**Polar metabolites in flag leaves of bread wheat cultivar Sonalika under control temperature, day 7 (positive-mode LC-MS)**

Flag leaves were collected at anthesis from the bread wheat cultivar Sonalika (Triticum aestivum) grown fully irrigated at a control regime of 24 °C day and 18 °C night with a 12-hour photoperiod. This sample was taken at the 7-day point of an experiment comparing these plants with plants given high-temperature stress. Lyophilized leaf powder was extracted in methanol and aqueous ammonium acetate and analysed by reversed-phase LC-MS in positive ion mode.

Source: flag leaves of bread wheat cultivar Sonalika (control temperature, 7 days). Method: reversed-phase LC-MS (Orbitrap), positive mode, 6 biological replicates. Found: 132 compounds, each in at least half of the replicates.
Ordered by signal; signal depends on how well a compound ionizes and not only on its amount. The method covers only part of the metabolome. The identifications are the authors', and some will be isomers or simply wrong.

rank	name	seen in
1	Betaine	6/6
2	GABA	6/6
3	Choline	6/6
4	Glutamine	6/6
5	Leucine	6/6
6	Phenylalanine	6/6
7	Adenine	6/6
8	Proline	6/6
9	Arginine	6/6
10	Isoleucine	6/6
11	Threonine or Homoserine	6/6
12	Aspartic acid	6/6
13	2-Hydroxyphenylalanine	6/6
14	Serine	6/6
15	5-Hydroxymethylfurfural	6/6
16	Tryptophan	6/6
17	Methionine	6/6
18	Lysine	6/6
19	Methionine sulfoxide	6/6
20	Alanine or Sarcosine	6/6
21	Erythritol	6/6
22	Glucosamine or Mannosamine	6/6
23	Leucylproline	6/6
24	Nicotinic acid	6/6
25	Glycerophosphocholine	6/6
26	Carnitine	6/6
27	Glycylleucine	6/6
28	Histidine	6/6
29	Isocytosine	6/6
30	D-Malic acid	6/6
31	5'-Deoxyadenosine	6/6
32	Asparagine	6/6
33	Glutathione disulfide	6/6
34	Adenosine	6/6
35	Pyridoxal	6/6
36	Pipecolic acid	6/6
37	Phosphate	6/6
38	Isocitric acid	6/6
39	Agmatine sulfate	6/6
40	Hexose disaccharide	6/6
41	Spermidine	6/6
42	Trigonelline	6/6
43	Pyroglutamic acid	6/6
44	trans-Cinnamic acid	6/6
45	Guanine	6/6
46	4-Guanidinobutanoic acid	6/6
47	Uridine	6/6
48	Putrescine	6/6
49	N-Acetylarginine	6/6
50	Glycerol	6/6
51	Phosphocholine	6/6
52	Pyridoxine	6/6
53	Deoxycytidine	6/6
54	2-Aminoadipic acid or N-Methylglutamic acid	6/6
55	LL-2,6-Diaminoheptanedioic acid	6/6
56	O-Acetylserine	6/6
57	Xanthurenic acid	6/6
58	Riboflavin	6/6
59	Quinic acid	6/6
60	5-Methylcytosine	6/6
61	4-Hydroxyphenylglycine	6/6
62	Ferulic acid	6/6
63	Nicotinamide	6/6
64	Glycine	6/6
65	Spermine	6/6
66	N-Acetylputrescine	6/6
67	N-alpha-Acetyllysine	6/6
68	5-Aminolevulinic acid	6/6
69	Pantothenic acid	6/6
70	DOPA	6/6
71	Allantoin	6/6
72	Thiamine	6/6
73	Taurine	6/6
74	Serotonin	6/6
75	Imidazoleacetic acid	6/6
76	4-Coumaric acid	6/6
77	Cytosine	6/6
78	Raffinose	6/6
79	Hexose	6/6
80	Phenethylamine	6/6
81	5-Hydroxyindoleacetic acid	6/6
82	3-Amino-4-hydroxybenzoic acid	6/6
83	Ribose	6/6
84	Lactic acid	6/6
85	Glucuronic acid or Glucuronolactone or Galacturonic acid	6/6
86	3-Ureidopropionic acid	6/6
87	Syringic acid	6/6
88	Ornithine	6/6
89	Cystathionine	6/6
90	Creatine	6/6
91	Indolepyruvic acid	6/6
92	Succinic acid	6/6
93	N-Acetylaspartic acid	6/6
94	trans-Cinnamaldehyde	6/6
95	Pentitol	6/6
96	N-Formylkynurenine	6/6
97	Camphor	6/6
98	3-Hydroxykynurenine	6/6
99	Caffeic acid	6/6
100	2-Aminophenol	6/6
101	3-Methoxytyrosine	6/6
102	Homogentisic acid	6/6
103	Anthranilic acid or 4-Aminobenzoic acid	6/6
104	Ascorbic acid	6/6
105	CAR 3:0	6/6
106	Homocysteine thiolactone	6/6
107	3'-CMP	6/6
108	Methylhistidine	6/6
109	S-Carboxymethylcysteine	6/6
110	Dopamine	6/6
111	CMP	6/6
112	Tyramine	6/6
113	5-Hydroxytryptophan	6/6
114	Anthranilic acid	6/6
115	3-Hydroxy-3-methylglutaric acid	6/6
116	Uric acid	6/6
117	Tetrahydrothiophene 1-oxide	6/6
118	Citramalic acid	6/6
119	CAR 5:0	6/6
120	N6-Isopentenyladenine	6/6
121	gamma-Butyrobetaine	6/6
122	Kynurenine	6/6
123	Kynurenic acid	6/6
124	3-Nitrotyrosine	6/6
125	Hippuric acid	6/6
126	Homocysteine	6/6
127	Nicotinamide N-oxide	6/6
128	Phenylethanolamine	6/6
129	Cyclic ADP-ribose	5/6
130	Deoxycarnitine	6/6
131	N-Acetylserotonin	6/6
132	6-Quinolinecarboxylic acid	6/6

Glycine betaine, a compatible solute that grasses accumulate, leads the list, followed by GABA, choline and free amino acids such as glutamine, leucine and phenylalanine. Names were assigned by mass and retention time, so isomers may be confused.